**ABCE1, ATP binding cassette subfamily E member 1 in Gallus gallus**

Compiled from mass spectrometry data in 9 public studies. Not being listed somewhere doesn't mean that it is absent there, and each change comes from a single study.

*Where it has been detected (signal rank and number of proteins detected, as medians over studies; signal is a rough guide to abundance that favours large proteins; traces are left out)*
DT40 cells — rank 420 of 5100 (2 studies, 390 to 440)
chondrogenic micromass culture — rank 570 of 5900 (1 study)
midbrain — rank 720 of 5800 (1 study)
embryonic fibroblasts — rank 660 of 2300 (1 study)
liver — rank 1000 of 5300 (1 study)
brain — rank 1300 of 6300 (1 study)
bursa of Fabricius (Gallus gallus with Reticuloendotheliosis virus) — rank 1200 of 5600 (1 study)
breast muscle — rank 660 of 1300 (1 study)

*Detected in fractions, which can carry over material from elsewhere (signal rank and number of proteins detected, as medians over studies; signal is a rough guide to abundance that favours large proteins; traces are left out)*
DT40 cells, chromatin — rank 920 of 4200 (1 study)